**Gallus gallus ACAC Acetyl-CoA carboxylase**

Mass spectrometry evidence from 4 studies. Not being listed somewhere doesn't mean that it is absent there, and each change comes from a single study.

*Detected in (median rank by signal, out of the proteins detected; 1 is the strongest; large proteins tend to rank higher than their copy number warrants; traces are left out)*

• bursa of Fabricius (Gallus gallus with Reticuloendotheliosis virus) [rank 280 of 5600 (1 study)]
• DT40 cells [rank 400 of 6100 (1 study)]
• midbrain [rank 1300 of 5800 (1 study)]
• DF-1 cells (Gallus gallus with Infectious bursal disease virus) [rank 1100 of 2900 (1 study)]
• DF-1 cells [rank 1300 of 2800 (1 study)]